Title: Rattus norvegicus Chromosome transmission fidelity factor 18 (Chtf18)

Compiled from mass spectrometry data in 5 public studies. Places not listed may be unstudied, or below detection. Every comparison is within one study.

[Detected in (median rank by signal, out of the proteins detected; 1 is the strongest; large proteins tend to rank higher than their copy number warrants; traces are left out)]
* heart primordium [#2900 of 7200 (1 study)]
* RCS cells [#2200 of 3400 (1 study)]
* astrocytes [#2500 of 3700 (1 study)]
* primitive heart tube [#3800 of 7100 (1 study)]
* INS-1E cells [#5800 of 10000 (1 study)]

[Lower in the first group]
* 1 day of differentiation vs undifferentiated myoblasts — membrane-enriched fraction of rat L6 myoblast cell line differentiated into myotubes — 1.4x (n=3)
* 3 days of differentiation vs undifferentiated myoblasts — membrane-enriched fraction of rat L6 myoblast cell line differentiated into myotubes — 1.7x (n=3)
* 7-day myotubes vs undifferentiated myoblasts — membrane-enriched fraction of rat L6 myoblast cell line differentiated into myotubes — 1.6x (n=3)